**RTR1 domain-containing protein, putative (PF3D7_0213900) in Plasmodium falciparum**

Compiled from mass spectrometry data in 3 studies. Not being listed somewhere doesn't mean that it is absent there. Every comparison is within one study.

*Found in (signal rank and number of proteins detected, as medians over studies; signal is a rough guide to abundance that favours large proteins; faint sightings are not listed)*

gametocytes | no. 540 of 4300 (1 study)
cultured cells | no. 2000 of 3800 (2 studies, 1800 to 2100)
asexual blood stage (Plasmodium falciparum with Homo sapiens) | no. 3000 of 5900 (1 study)